Protein arginine N-methyltransferase 2 (RMT2), Saccharomyces cerevisiae

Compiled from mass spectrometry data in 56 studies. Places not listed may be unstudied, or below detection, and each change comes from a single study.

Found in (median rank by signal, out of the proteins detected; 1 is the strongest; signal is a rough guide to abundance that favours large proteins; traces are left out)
- cultured cells [rank 1400 of 3700 (46 studies, middle half 1200 to 1700)]

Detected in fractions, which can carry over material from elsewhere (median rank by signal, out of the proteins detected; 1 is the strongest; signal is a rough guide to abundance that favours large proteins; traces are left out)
- cultured cells, chromatin [rank 460 of 4600 (1 study)]
- cultured cells, ribosomes [rank 400 of 1900 (1 study)]
- cultured cells, cytosol [rank 740 of 2600 (1 study)]
- cultured cells, nucleus [rank 980 of 3400 (1 study)]

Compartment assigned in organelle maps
- cytosol [yeast cells]

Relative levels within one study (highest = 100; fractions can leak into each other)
- fractions of cultured cells: cytosol 100, 24,000 g pellet 29, 3,000 g pellet 28, 12,000 g pellet 26, down to 78,000 g pellet 9

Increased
- Saccharomyces cerevisiae cells; 42 °C for 60 min vs 25 °C, Hsf1-depleted Msn2/4-deleted cells: 3.4-fold (n=3)
- Saccharomyces cerevisiae cells; Hsf1 depletion with Msn2/Msn4 deletion vs wild type, at 37 °C for 60 min: 5.5-fold (n=3)
- Saccharomyces cerevisiae anchor-away strain cells; 42 °C for 30 min vs 25 °C, control strain: 3.3-fold (n=3)
- Saccharomyces cerevisiae anchor-away strain cells; 42 °C for 30 min vs 25 °C, Hsf1-depleted Msn2/4-deleted cells: 2.9-fold (n=3)
- Saccharomyces cerevisiae anchor-away strain cells; Hsf1 depletion with Msn2/Msn4 deletion vs control strain, at 37 °C for 30 min: 2.4-fold (n=3)
- Saccharomyces cerevisiae cells; 30 min recovery vs YPE growth, wild type: 1.8-fold (n=3)
- Saccharomyces cerevisiae cells; 2 h recovery vs YPE growth, wild type: 3-fold (n=3)

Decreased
- wild-type Saccharomyces cerevisiae cells grown in SCD medium; tunicamycin (4 h) vs untreated: 3.9-fold (n=4)
- wild-type Saccharomyces cerevisiae cells grown in SCD medium; tunicamycin (4 h) vs untreated, in rpn4 deletion cells: 2.3-fold (n=4)
- soluble fraction of Saccharomyces cerevisiae cultures; 37 °C for 30 min vs 25 °C: 2.3-fold (n=6)
- soluble fraction of Saccharomyces cerevisiae cultures; 42 °C for 30 min vs 25 °C: 16-fold (n=6)
- soluble fraction of Saccharomyces cerevisiae cultures; 46 °C for 10 min vs 25 °C: quantified only in 25 °C (n=3)
- soluble fraction of Saccharomyces cerevisiae cultures; 46 °C for 30 min vs 25 °C: quantified only in 25 °C (n=3)
- Saccharomyces cerevisiae chemostat cultures at dilution rate 0.2 per hour; nitrogen limitation (C/N 30) vs carbon limitation: 1.5-fold (n=2)
- Saccharomyces cerevisiae chemostat cultures at dilution rate 0.2 per hour; nitrogen limitation (C/N 50) vs carbon limitation: 1.9-fold (n=2)
- Saccharomyces cerevisiae chemostat cultures at dilution rate 0.2 per hour; nitrogen limitation (C/N 115) vs carbon limitation: 2.5-fold (n=2)
- Saccharomyces cerevisiae cells grown in synthetic complete glucose medium; ups1Δ vs wild type: 1.6-fold (n=4)
- Saccharomyces cerevisiae cells; 42 °C for 60 min vs 25 °C, wild type: 16-fold (n=3)
- Saccharomyces cerevisiae BY4741 cells; 2 h glycerol at 37°C vs glucose, wild type: 3-fold (n=4)
- whole-cell homogenate of Saccharomyces cerevisiae (strain SSY122) cells grown in SCD medium; 2 ug/ml tunicamycin (3 h) vs untreated: 2.1-fold (n=3)
- haploid Saccharomyces cerevisiae cells grown in SCD medium; glucose starvation in SC medium for 20 h vs exponential growth in glucose medium: 1.9-fold (n=4)

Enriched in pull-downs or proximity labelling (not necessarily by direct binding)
- FTP affinity purifications from Saccharomyces cerevisiae cells; wild-type uS5-FTP pull-down vs FTP alone: quantified only in uS5 wild type (n=4)
- GFP-trap pull-downs from Saccharomyces cerevisiae W303 cells; Mcm4-GFP pull-down vs untagged control, both untreated: 6-fold (n=4)
- GFP-trap pull-downs from Saccharomyces cerevisiae W303 cells; Mcm4-GFP pull-down vs untagged control, both with MMS: 4.8-fold (n=3)

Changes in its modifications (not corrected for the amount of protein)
- S181 phosphorylation (Q03305): Saccharomyces cerevisiae cells grown in SD medium; heat shock vs exponential growth, both untreated: 3.6-fold higher (n=3)
- S184 phosphorylation (Q03305): Saccharomyces cerevisiae BY4741 cells; starvation vs exponential growth: 10-fold lower (n=2)
- T61 phosphorylation (Q03305): Saccharomyces cerevisiae cells grown in SD medium; 8 days of starvation vs exponential growth, both untreated: quantified only in day 8 untreated (n=3)
- T61 phosphorylation (Q03305): Saccharomyces cerevisiae wild-type cells grown in synthetic dextrose complete medium; nitrogen starvation vs exponential growth, wild type: 1.7-fold higher (n=6)
- T61 phosphorylation (Q03305): Saccharomyces cerevisiae BY4741 cells; starvation vs exponential growth: 8.9-fold higher (n=2)